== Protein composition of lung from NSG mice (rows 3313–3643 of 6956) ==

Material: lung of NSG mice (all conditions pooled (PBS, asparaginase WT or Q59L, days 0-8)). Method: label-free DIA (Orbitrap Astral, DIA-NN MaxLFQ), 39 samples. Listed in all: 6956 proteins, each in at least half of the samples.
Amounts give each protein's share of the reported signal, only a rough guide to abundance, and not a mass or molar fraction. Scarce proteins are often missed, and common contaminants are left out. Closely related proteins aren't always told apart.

symbol	accession	protein	amount (ppm)	seen in
Clasp1	Q80TV8	CLIP-associating protein 1	34	39/39
Prkcz	Q02956	Protein kinase C zeta type	34	39/39
Tanc1	Q0VGY8	Protein TANC1	34	39/39
Akap8	Q9DBR0	A-kinase anchor protein 8	34	39/39
Gmpr	Q9DCZ1	GMP reductase 1	34	37/39
Supv3l1	Q80YD1	ATP-dependent RNA helicase SUPV3L1, mitochondrial	34	38/39
Prkab1	Q9R078	5'-AMP-activated protein kinase subunit beta-1	34	39/39
Slc12a5	Q91V14	Solute carrier family 12 member 5	34	38/39
Ikbkg	O88522	NF-kappa-B essential modulator	34	39/39
Tha1	Q6XPS7	L-threonine aldolase	34	39/39
Exoc6b	A6H5Z3	Exocyst complex component 6B	34	38/39
Arfgap3	Q9D8S3	ADP-ribosylation factor GTPase-activating protein 3	34	39/39
Ermp1	Q3UVK0	Endoplasmic reticulum metallopeptidase 1	34	39/39
Ankrd17	Q99NH0	Ankyrin repeat domain-containing protein 17	34	39/39
Gsta1	P13745	Glutathione S-transferase A1	34	31/39
Crnkl1	P63154	Crooked neck-like protein 1	34	39/39
Elapor1	A2AFS3	Endosome/lysosome-associated apoptosis and autophagy regulator 1	34	39/39
Anapc2	Q8BZQ7	Anaphase-promoting complex subunit 2	34	39/39
Naa25	Q8BWZ3	N-alpha-acetyltransferase 25, NatB auxiliary subunit	34	39/39
Ube4b	Q9ES00	Ubiquitin conjugation factor E4 B	34	39/39
Rgs7	O54829	Regulator of G-protein signaling 7	34	32/39
Ikbkb	O88351	Inhibitor of nuclear factor kappa-B kinase subunit beta	34	38/39
Cog2	Q921L5	Conserved oligomeric Golgi complex subunit 2	34	39/39
Agl	F8VPN4	Glycogen debranching enzyme	34	39/39
Gatad2b	Q8VHR5	Transcriptional repressor p66-beta	34	39/39
Pcif1	P59114	mRNA (2'-O-methyladenosine-N(6)-)-methyltransferase	34	39/39
Ctr9	Q62018	RNA polymerase-associated protein CTR9 homolog	34	39/39
Dnajc8	Q6NZB0	DnaJ homolog subfamily C member 8	34	39/39
Pih1d1	Q9CQJ2	PIH1 domain-containing protein 1	34	39/39
Nectin2	P32507	Nectin-2	34	39/39
Gtf2b	P62915	Transcription initiation factor IIB	34	39/39
Pi4k2a	Q2TBE6	Phosphatidylinositol 4-kinase type 2-alpha	34	39/39
Mtx2	O88441	Metaxin-2	34	39/39
Slc7a5	Q9Z127	Large neutral amino acids transporter small subunit 1	34	39/39
Borcs5	Q9D920	BLOC-1-related complex subunit 5	34	35/39
Gmfg	Q9ERL7	Glia maturation factor gamma	34	39/39
Ech1	O35459	Delta(3,5)-Delta(2,4)-dienoyl-CoA isomerase, mitochondrial	34	39/39
Lemd3	Q9WU40	Inner nuclear membrane protein Man1	34	38/39
Ints3	Q7TPD0	Integrator complex subunit 3	34	39/39
Arfgef1	G3X9K3	Brefeldin A-inhibited guanine nucleotide-exchange protein 1	34	39/39
Pkd2	O35245	Polycystin-2	34	39/39
Srp14	P16254	Signal recognition particle 14 kDa protein	34	39/39
Mmrn1	B2RPV6	Multimerin-1	34	39/39
Commd5	Q8R395	COMM domain-containing protein 5	34	39/39
Nadk2	Q8C5H8	NAD kinase 2, mitochondrial	34	39/39
Phactr1	Q2M3X8	Phosphatase and actin regulator 1	34	37/39
Fggy	A2AJL3	FGGY carbohydrate kinase domain-containing protein	34	39/39
Rpl37a	P61514	Large ribosomal subunit protein eL43	34	30/39
Cep170	Q6A065	Centrosomal protein of 170 kDa	34	39/39
Ubac1	Q8VDI7	Ubiquitin-associated domain-containing protein 1	34	39/39
Rab8a	P55258	Ras-related protein Rab-8A	34	39/39
Ppp1r9b	Q6R891	Neurabin-2	34	39/39
Larp4b	Q6A0A2	La-related protein 4B	34	39/39
Afap1l1	Q8BZI0	Actin filament-associated protein 1-like 1	34	39/39
Mcm6	P97311	DNA replication licensing factor MCM6	33	39/39
Syngr1	O55100	Synaptogyrin-1	33	30/39
Rabggta	Q9JHK4	Geranylgeranyl transferase type-2 subunit alpha	33	39/39
Tdrd7	Q8K1H1	Tudor domain-containing protein 7	33	39/39
Cnot9	Q9JKY0	CCR4-NOT transcription complex subunit 9	33	39/39
Rhot2	Q8JZN7	Mitochondrial Rho GTPase 2	33	39/39
Zzef1	Q5SSH7	Zinc finger ZZ-type and EF-hand domain-containing protein 1	33	39/39
Tsc22d1	P62500	TSC22 domain family protein 1	33	39/39
Glb1	P23780	Beta-galactosidase	33	39/39
Arhgef18	Q6P9R4	Rho guanine nucleotide exchange factor 18	33	39/39
Cyb5r4	Q3TDX8	Cytochrome b5 reductase 4	33	39/39
Srsf11	Q3UIX4	Serine and arginine-rich splicing factor 11	33	39/39
Adgrf5	G5E8Q8	Adhesion G protein-coupled receptor F5	33	39/39
Sart1	Q9Z315	U4/U6.U5 tri-snRNP-associated protein 1	33	39/39
Dennd6a	Q8BH65	Protein DENND6A	33	39/39
Chmp3	Q9CQ10	Charged multivesicular body protein 3	33	37/39
Rab31	Q921E2	Ras-related protein Rab-31	33	39/39
Dcaf8	Q8N7N5	DDB1- and CUL4-associated factor 8	33	39/39
Magt1	Q9CQY5	Dolichyl-diphosphooligosaccharide--protein glycosyltransferase subunit MAGT1	33	38/39
Znfx1	Q8R151	NFX1-type zinc finger-containing protein 1	33	39/39
Fahd2a	Q3TC72	Oxaloacetate tautomerase Fahd2a, mitochondrial	33	39/39
Erlin1	Q91X78	Erlin-1	33	33/39
Atp11c	Q9QZW0	Phospholipid-transporting ATPase 11C	33	39/39
Ptpra	P18052	Receptor-type tyrosine-protein phosphatase alpha	33	39/39
Mlkl	Q9D2Y4	Mixed lineage kinase domain-like protein	33	37/39
Coq8a	Q60936	Atypical kinase COQ8A, mitochondrial	33	36/39
Dennd4c	A6H8H2	DENN domain-containing protein 4C	33	39/39
Bcr	Q6PAJ1	Breakpoint cluster region protein	33	39/39
Snap47	Q8R570	Synaptosomal-associated protein 47	33	39/39
Mcc	G3UW40	Mutated in colorectal cancers	33	39/39
Akr1e2	Q9DCT1	1,5-anhydro-D-fructose reductase	33	32/39
Dpp9	Q8BVG4	Dipeptidyl peptidase 9	33	39/39
Tmem67	Q8BR76	Meckelin	33	36/39
Aldh1a2	Q62148	Retinal dehydrogenase 2	33	39/39
Slc38a10	Q5I012	Solute carrier family 38 member 10	33	39/39
Cdc16	Q8R349	Cell division cycle protein 16 homolog	33	39/39
Abca1	P41233	Phospholipid-transporting ATPase ABCA1	33	39/39
Ptges	Q9JM51	Prostaglandin E synthase	33	39/39
Vrk1	Q80X41	Serine/threonine-protein kinase VRK1	33	39/39
Aox1	O54754	Aldehyde oxidase 1	33	39/39
Keap1	Q9Z2X8	Kelch-like ECH-associated protein 1	33	39/39
Rab25	Q9WTL2	Ras-related protein Rab-25	33	39/39
Abca8a	Q8K442	ABC-type organic anion transporter ABCA8A	33	32/39
Cdk5	P49615	Cyclin-dependent kinase 5	33	39/39
Ccdc141	E9Q8Q6	Coiled-coil domain-containing protein 141	33	39/39
Mroh1	E0CZ22	Maestro heat-like repeat-containing protein family member 1	33	39/39
Fcgr2	P08101	Low affinity immunoglobulin gamma Fc region receptor II	33	38/39
Tbk1	Q9WUN2	Serine/threonine-protein kinase TBK1	33	39/39
Papln	Q9EPX2	Papilin	33	39/39
Ptpn12	P35831	Tyrosine-protein phosphatase non-receptor type 12	33	39/39
Casp1	P29452	Caspase-1	33	39/39
Mfsd6	Q8CBH5	Major facilitator superfamily domain-containing protein 6	33	30/39
Taok1	Q5F2E8	Serine/threonine-protein kinase TAO1	33	39/39
Mtcl1	Q3UHU5	Microtubule cross-linking factor 1	33	39/39
Slc12a9	Q99MR3	Solute carrier family 12 member 9	33	39/39
Pum1	Q80U78	Pumilio homolog 1	33	39/39
Smarce1	O54941	SWI/SNF-related matrix-associated actin-dependent regulator of chromatin subfamily E member 1	33	39/39
Shmt1	P50431	Serine hydroxymethyltransferase, cytosolic	33	39/39
Rbms2	Q8VC70	RNA-binding motif, single-stranded-interacting protein 2	33	39/39
Lrp2	A2ARV4	Low-density lipoprotein receptor-related protein 2	33	39/39
Fhip2a	Q8CDM8	FHF complex subunit HOOK interacting protein 2A	33	39/39
Acot11	Q8VHQ9	Acyl-coenzyme A thioesterase 11	33	39/39
Dis3l2	Q8CI75	DIS3-like exonuclease 2	33	39/39
Slc27a4	Q91VE0	Long-chain fatty acid transport protein 4	33	39/39
Jph2	Q9ET78	Junctophilin-2	33	38/39
Cherp	Q8CGZ0	Calcium homeostasis endoplasmic reticulum protein	32	39/39
Zcchc8	Q9CYA6	Zinc finger CCHC domain-containing protein 8	32	39/39
Aldoc	P05063	Fructose-bisphosphate aldolase C	32	39/39
Daam2	Q80U19	Disheveled-associated activator of morphogenesis 2	32	36/39
Upp1	P52624	Uridine phosphorylase 1	32	39/39
Nup160	Q9Z0W3	Nuclear pore complex protein Nup160	32	39/39
Pter	Q60866	N-acetyltaurine hydrolase	32	39/39
Lamp3	Q7TST5	Lysosome-associated membrane glycoprotein 3	32	39/39
Tfip11	Q9ERA6	Tuftelin-interacting protein 11	32	39/39
Vps16	Q920Q4	Vacuolar protein sorting-associated protein 16 homolog	32	39/39
Ampd2	Q9DBT5	AMP deaminase 2	32	39/39
Nfic	P70255	Nuclear factor 1 C-type	32	39/39
Rmdn1	Q9DCV4	Regulator of microtubule dynamics protein 1	32	39/39
Peak1	Q69Z38	Inactive tyrosine-protein kinase PEAK1	32	39/39
Tbc1d13	Q8R3D1	TBC1 domain family member 13	32	38/39
Afg3l1	Q920A7	Mitochondrial inner membrane m-AAA protease component AFG3L1	32	39/39
Nudcd3	Q8R1N4	NudC domain-containing protein 3	32	39/39
Ppp4r1	Q8K2V1	Serine/threonine-protein phosphatase 4 regulatory subunit 1	32	39/39
Krr1	Q8BGA5	KRR1 small subunit processome component homolog	32	35/39
Q9D7E4	Q9D7E4	UPF0449 protein C19orf25 homolog	32	39/39
Ccdc9	Q8VC31	Coiled-coil domain-containing protein 9	32	39/39
Nemf	Q8CCP0	Ribosome quality control complex subunit NEMF	32	39/39
Memo1	Q91VH6	Protein MEMO1	32	39/39
Echdc3	Q9D7J9	Enoyl-CoA hydratase domain-containing protein 3, mitochondrial	32	39/39
Ppp2r5b	Q6PD28	Serine/threonine-protein phosphatase 2A 56 kDa regulatory subunit beta isoform	32	39/39
Golga5	Q9QYE6	Golgin subfamily A member 5	32	39/39
Strn4	P58404	Striatin-4	32	39/39
Ddhd2	Q80Y98	Triacylglycerol hydrolase DDHD2	32	37/39
Rab3il1	Q8VDV3	Guanine nucleotide exchange factor for Rab-3A	32	30/39
Tie1	Q06806	Tyrosine-protein kinase receptor Tie-1	32	39/39
Vti1a	O89116	Vesicle transport through interaction with t-SNAREs homolog 1A	32	39/39
Asns	Q61024	Asparagine synthetase [glutamine-hydrolyzing]	32	39/39
Ppie	Q9QZH3	Peptidyl-prolyl cis-trans isomerase E	32	38/39
Prp4k	Q61136	Serine/threonine-protein kinase PRP4 homolog	32	39/39
Btk	P35991	Tyrosine-protein kinase BTK	32	39/39
Pxdn	Q3UQ28	Peroxidasin homolog	32	39/39
Ddx39a	Q8VDW0	ATP-dependent RNA helicase DDX39A	32	39/39
Vps4a	Q8VEJ9	Vacuolar protein sorting-associated protein 4A	32	39/39
Hectd1	Q69ZR2	E3 ubiquitin-protein ligase HECTD1	32	39/39
Hccs	P53702	Holocytochrome c-type synthase	32	39/39
Relch	Q148V7	RAB11-binding protein RELCH	32	39/39
Galm	Q8K157	Galactose mutarotase	32	39/39
Rabep1	O35551	Rab GTPase-binding effector protein 1	32	39/39
Myo5c	E9Q1F5	Unconventional myosin-Va	32	39/39
Magi1	Q6RHR9	Membrane-associated guanylate kinase, WW and PDZ domain-containing protein 1	32	39/39
Cyb5r1	Q9DB73	NADH-cytochrome b5 reductase 1	32	39/39
Prkd3	Q8K1Y2	Serine/threonine-protein kinase D3	32	37/39
Tcp11l1	Q8BTG3	T-complex protein 11-like protein 1	32	36/39
Galc	P54818	Galactocerebrosidase	32	39/39
Igtp	Q9DCE9	Immunity-related GTPase family M protein 3	32	39/39
Tbc1d10b	Q8BHL3	TBC1 domain family member 10B	32	39/39
Kank4	Q6P9J5	KN motif and ankyrin repeat domain-containing protein 4	32	39/39
Itch	Q8C863	E3 ubiquitin-protein ligase Itchy	32	39/39
Elp1	Q7TT37	Elongator complex protein 1	32	39/39
Tbc1d23	Q8K0F1	TBC1 domain family member 23	32	35/39
Faah	O08914	Fatty-acid amide hydrolase 1	32	39/39
Myd88	P22366	Myeloid differentiation primary response protein MyD88	32	39/39
Fitm2	P59266	Acyl-coenzyme A diphosphatase FITM2	32	38/39
Ccdc68	Q8BVC4	Coiled-coil domain-containing protein 68	32	39/39
Htatip2	Q9Z2G9	Protein HTATIP2	31	38/39
Gbp6	A0A0G2JDV3	Guanylate-binding protein 6	31	39/39
Rab3a	P63011	Ras-related protein Rab-3A	31	36/39
Arrdc1	Q99KN1	Arrestin domain-containing protein 1	31	39/39
Creb1	Q01147	Cyclic AMP-responsive element-binding protein 1	31	39/39
Capn5	O08688	Calpain-5	31	39/39
Gk	Q64516	Glycerol kinase	31	39/39
Nckap1l	Q8K1X4	Nck-associated protein 1-like	31	38/39
Mettl26	Q9DCS2	Methyltransferase-like 26	31	39/39
Irf2bpl	Q8K3X4	Probable E3 ubiquitin-protein ligase IRF2BPL	31	39/39
Rasa1	E9PYG6	Ras GTPase-activating protein 1	31	39/39
Gipc1	Q9Z0G0	PDZ domain-containing protein GIPC1	31	39/39
Lgals3bp	Q07797	Galectin-3-binding protein	31	39/39
Ascc3	E9PZJ8	Activating signal cointegrator 1 complex subunit 3	31	39/39
Tkfc	Q8VC30	Triokinase/FMN cyclase	31	39/39
Tgfbr3	O88393	Transforming growth factor beta receptor type 3	31	39/39
Ppcs	Q8VDG5	Phosphopantothenate--cysteine ligase	31	39/39
Cdc45	Q9Z1X9	Cell division control protein 45 homolog	31	37/39
Xrn1	P97789	5'-3' exoribonuclease 1	31	39/39
Cutc	Q9D8X1	Copper homeostasis protein cutC homolog	31	38/39
Gpkow	Q56A08	G-patch domain and KOW motifs-containing protein	31	39/39
Ptges2	Q8BWM0	Prostaglandin E synthase 2	31	39/39
Naprt	Q8CC86	Nicotinate phosphoribosyltransferase	31	39/39
Strn3	Q9ERG2	Striatin-3	31	39/39
Garre1	Q8C5X1	Granule associated Rac and RHOG effector 1	31	39/39
Abcf3	Q8K268	ATP-binding cassette sub-family F member 3	31	39/39
Nf1	Q04690	Neurofibromin	31	39/39
Pym1	Q8CHP5	Partner of Y14 and mago	31	38/39
Ubxn6	Q99PL6	UBX domain-containing protein 6	31	39/39
Brox	Q8K2Q7	BRO1 domain-containing protein BROX	31	39/39
Hyal2	O35632	Hyaluronidase-2	31	39/39
Wdr26	Q8C6G8	WD repeat-containing protein 26	31	39/39
Gtf2f1	Q3THK3	General transcription factor IIF subunit 1	31	39/39
Skic8	Q9ERF3	Superkiller complex protein 8	31	39/39
Rab11fip1	Q9D620	Rab11 family-interacting protein 1	31	39/39
Fn3k	Q9ER35	Fructosamine-3-kinase	31	39/39
Ncoa5	Q91W39	Nuclear receptor coactivator 5	31	39/39
H2-Eb1	P04230	H-2 class II histocompatibility antigen, E-B beta chain	31	34/39
Armc1	Q9D7A8	Armadillo repeat-containing protein 1	31	39/39
Pip4k2b	Q80XI4	Phosphatidylinositol 5-phosphate 4-kinase type-2 beta	31	39/39
Iqgap2	Q3UQ44	Ras GTPase-activating-like protein IQGAP2	31	39/39
Rarres2	Q9DD06	Retinoic acid receptor responder protein 2	31	39/39
Dgkz	Q80UP3	Diacylglycerol kinase zeta	31	39/39
Mecr	Q9DCS3	Enoyl-[acyl-carrier-protein] reductase, mitochondrial	31	39/39
Elmo2	Q8BHL5	Engulfment and cell motility protein 2	31	38/39
Mtmr10	Q7TPM9	Myotubularin-related protein 10	31	39/39
Col5a3	Q9JLI2	Collagen type V alpha 3 chain	31	30/39
Akap9	Q70FJ1	A-kinase anchor protein 9	31	39/39
Map2k3	O09110	Dual specificity mitogen-activated protein kinase kinase 3	31	39/39
C2	P21180	Complement C2	31	39/39
Oxsm	Q9D404	3-oxoacyl-[acyl-carrier-protein] synthase, mitochondrial	31	39/39
Cggbp1	Q8BHG9	CGG triplet repeat-binding protein 1	31	39/39
Slc25a51	Q5HZI9	Mitochondrial nicotinamide adenine dinucleotide transporter SLC25A51	31	36/39
Inf2	Q0GNC1	Inverted formin-2	31	39/39
Thoc5	Q8BKT7	THO complex subunit 5 homolog	31	39/39
Lrrc32	G3XA59	Transforming growth factor beta activator LRRC32	31	37/39
Lbp	Q61805	Lipopolysaccharide-binding protein	31	38/39
Ccdc47	Q9D024	PAT complex subunit CCDC47	31	39/39
Fads2	Q9Z0R9	Acyl-CoA 6-desaturase	31	39/39
Ppp2r5e	Q61151	Serine/threonine-protein phosphatase 2A 56 kDa regulatory subunit epsilon isoform	31	39/39
Aldh18a1	Q9Z110	Delta-1-pyrroline-5-carboxylate synthase	31	38/39
Tox2	A2A472	TOX high mobility group box family member 2	31	31/39
Lactb	Q9EP89	Serine beta-lactamase-like protein LACTB, mitochondrial	31	38/39
Akt2	Q60823	RAC-beta serine/threonine-protein kinase	31	39/39
Irf3	P70671	Interferon regulatory factor 3	31	39/39
Selenos	Q9BCZ4	Selenoprotein S	31	39/39
Fahd1	Q8R0F8	Oxaloacetate tautomerase FAHD1, mitochondrial	31	39/39
Tmsb15b1	A2AF33	Thymosin beta	31	38/39
Angpt2	O35608	Angiopoietin-2	31	39/39
Clpb	Q60649	Mitochondrial disaggregase	31	39/39
Radil	Q69Z89	Ras-associating and dilute domain-containing protein	31	39/39
Mtmr12	Q80TA6	Myotubularin-related protein 12	31	39/39
Cstf3	Q99LI7	Cleavage stimulation factor subunit 3	31	39/39
Dnttip1	Q99LB0	Deoxynucleotidyltransferase terminal-interacting protein 1	31	21/39
Stx6	Q9JKK1	Syntaxin-6	31	39/39
Mfge8	P21956	Lactadherin	31	38/39
Samd9l	Q69Z37	Sterile alpha motif domain-containing protein 9-like	31	39/39
Ap1g2	O88512	AP-1 complex subunit gamma-like 2	31	38/39
Inppl1	Q6P549	Phosphatidylinositol 3,4,5-trisphosphate 5-phosphatase 2	31	39/39
Stim2	P83093	Stromal interaction molecule 2	31	39/39
Clip2	Q9Z0H8	CAP-Gly domain-containing linker protein 2	31	39/39
Mtm1	Q9Z2C5	Myotubularin	31	39/39
Cdr2l	A2A6T1	Cerebellar degeneration-related protein 2-like	31	36/39
Stk38l	Q7TSE6	Serine/threonine-protein kinase 38-like	31	39/39
Sh3kbp1	Q8R550	SH3 domain-containing kinase-binding protein 1	31	39/39
Cpd	O89001	Carboxypeptidase D	31	39/39
Nudt16l1	Q8VHN8	Tudor-interacting repair regulator protein	31	39/39
Fli1	P26323	Friend leukemia integration 1 transcription factor	30	39/39
Selenom	Q8VHC3	Selenoprotein M	30	39/39
Dcun1d1	Q9QZ73	DCN1-like protein 1	30	38/39
Cd177	Q8R2S8	CD177 antigen	30	28/39
Ccdc91	Q9D8L5	Coiled-coil domain-containing protein 91	30	39/39
Pdpr	Q7TSQ8	Pyruvate dehydrogenase phosphatase regulatory subunit, mitochondrial	30	39/39
Slc30a9	Q5IRJ6	Proton-coupled zinc antiporter SLC30A9, mitochondrial	30	38/39
Nudt9	Q8BVU5	ADP-ribose pyrophosphatase, mitochondrial	30	39/39
Cdk9	Q99J95	Cyclin-dependent kinase 9	30	39/39
Map7d1	A2AJI0	MAP7 domain-containing protein 1	30	39/39
Raver1	Q9CW46	Ribonucleoprotein PTB-binding 1	30	39/39
Srpk2	O54781	SRSF protein kinase 2	30	39/39
Them6	Q80ZW2	Protein THEM6	30	38/39
Kif13a	Q9EQW7	Kinesin-like protein KIF13A	30	39/39
Ash2l	Q91X20	Set1/Ash2 histone methyltransferase complex subunit ASH2	30	39/39
Polr1d	P97304	DNA-directed RNA polymerases I and III subunit RPAC2	30	28/39
Npc1	O35604	NPC intracellular cholesterol transporter 1	30	39/39
Tom1l1	Q923U0	TOM1-like protein 1	30	39/39
Myo10	F8VQB6	Unconventional myosin-X	30	38/39
Plekhf1	Q3TB82	Pleckstrin homology domain-containing family F member 1	30	35/39
Trip12	G5E870	E3 ubiquitin-protein ligase TRIP12	30	39/39
Prkca	P20444	Protein kinase C alpha type	30	39/39
Cyp27a1	Q9DBG1	Sterol 26-hydroxylase, mitochondrial	30	39/39
Isca2	Q9DCB8	Iron-sulfur cluster assembly 2 homolog, mitochondrial	30	39/39
Bckdhb	Q6P3A8	2-oxoisovalerate dehydrogenase subunit beta, mitochondrial	30	39/39
Nploc4	P60670	Nuclear protein localization protein 4 homolog	30	39/39
Cenpv	Q9CXS4	Centromere protein V	30	39/39
Wdr81	Q5ND34	WD repeat-containing protein 81	30	39/39
Nectin3	Q9JLB9	Nectin-3	30	39/39
Dnajc5	P60904	DnaJ homolog subfamily C member 5	30	38/39
Epha2	Q03145	Ephrin type-A receptor 2	30	39/39
Sec24d	Q6NXL1	SEC24 homolog D, COPII coat complex component	30	39/39
Bmp2k	Q91Z96	BMP-2-inducible protein kinase	30	39/39
Stat5b	P42232	Signal transducer and activator of transcription 5B	30	39/39
Elac2	Q80Y81	Zinc phosphodiesterase ELAC protein 2	30	39/39
Irgq	Q8VIM9	Immunity-related GTPase family Q protein	30	39/39
Ptprj	Q64455	Receptor-type tyrosine-protein phosphatase eta	30	39/39
Endog	O08600	Endonuclease G, mitochondrial	30	38/39
Poldip3	Q8BG81	Polymerase delta-interacting protein 3	30	39/39
Tor1aip2	Q8BYU6	Torsin-1A-interacting protein 2	30	39/39
Lztfl1	Q9JHQ5	Leucine zipper transcription factor-like protein 1	30	39/39
Parp4	E9PYK3	Protein mono-ADP-ribosyltransferase PARP4	30	39/39
Mmp8	O70138	Neutrophil collagenase	30	38/39
Snx17	Q8BVL3	Sorting nexin-17	30	39/39
Bcar1	Q61140	Breast cancer anti-estrogen resistance protein 1	30	39/39
Nat10	Q8K224	RNA cytidine acetyltransferase	30	36/39
Rbm27	Q5SFM8	RNA-binding protein 27	30	39/39
Filip1l	Q6P6L0	Filamin A-interacting protein 1-like	30	39/39
Atl2	Q6PA06	Atlastin-2	30	39/39
Bag1	Q60739	BAG family molecular chaperone regulator 1	30	39/39
Lrch3	Q8BVU0	DISP complex protein LRCH3	30	39/39
Npr1	P18293	Atrial natriuretic peptide receptor 1	30	39/39
Nrcam	Q810U4	Neuronal cell adhesion molecule	30	39/39
Snw1	Q9CSN1	SNW domain-containing protein 1	30	39/39
P4htm	Q8BG58	Transmembrane prolyl 4-hydroxylase	30	32/39
Supt6h	Q62383	Transcription elongation factor SPT6	30	39/39
Dis3	Q9CSH3	Exosome complex exonuclease RRP44	30	39/39
Commd4	Q9CQ02	COMM domain-containing protein 4	30	37/39
Ubr1	O70481	E3 ubiquitin-protein ligase UBR1	30	39/39
Ybx1	P62960	Y-box-binding protein 1	30	39/39
Myo9b	Q9QY06	Unconventional myosin-IXb	30	39/39
Hspbp1	Q99P31	Hsp70-binding protein 1	30	39/39
Pnpt1	Q8K1R3	Polyribonucleotide nucleotidyltransferase 1, mitochondrial	30	39/39
Fam114a1	Q9D281	Protein Noxp20	30	39/39
Scd1	P13516	Acyl-CoA desaturase 1	30	35/39
Slc30a6	Q8BJM5	Zinc transporter 6	30	34/39